## Effect of the DDHD2 inhibitor KLH-45 on cultured mouse cortical neurons after chemical LTP

Chemical long-term potentiation was induced in cultured cortical neurons from E16 mouse embryos by brief glycine stimulation, which activates synaptic NMDA receptors. Neurons pretreated with KLH-45, a selective inhibitor of the phospholipase A1 DDHD2 that releases myristic acid from membrane lipids, were compared with vehicle-treated neurons given the same stimulation.

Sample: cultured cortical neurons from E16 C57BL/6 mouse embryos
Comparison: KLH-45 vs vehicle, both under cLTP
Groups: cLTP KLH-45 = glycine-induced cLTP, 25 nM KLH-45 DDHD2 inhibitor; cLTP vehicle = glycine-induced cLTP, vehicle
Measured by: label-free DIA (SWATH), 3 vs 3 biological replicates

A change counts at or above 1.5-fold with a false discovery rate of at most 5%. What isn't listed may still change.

Of 3263 proteins compared, none was higher and 1 lower in “cLTP KLH-45” than in “cLTP vehicle”.

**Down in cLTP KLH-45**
AHNAK nucleoprotein (Ahnak): 2.2-fold, 3/3 agree, q=0.0005.

The giant scaffold protein AHNAK was about 2.2-fold lower with the inhibitor. AHNAK is largely expressed by glial and vascular cells rather than neurons, so the change may reflect non-neuronal cells in the culture.